# CELE_F30A10.9 – PIN domain-containing protein in Caenorhabditis elegans

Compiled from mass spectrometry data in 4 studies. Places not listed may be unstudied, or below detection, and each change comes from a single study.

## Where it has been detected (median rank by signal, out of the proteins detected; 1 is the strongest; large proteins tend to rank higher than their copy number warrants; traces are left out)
  gonad [rank 1400 of 2500 (1 study)]
  whole body [rank 2900 of 5200 (2 studies, 2300 to 3500)]

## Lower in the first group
  adult day 12 vs adult day 2, both control RNAi, in whole adult Caenorhabditis elegans worms fed E. coli HT115: quantified only in control day 2 (n=5)

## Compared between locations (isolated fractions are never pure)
  gonad vs intestine, tissue pooled from five worms, in Caenorhabditis elegans: 13x higher (n=4)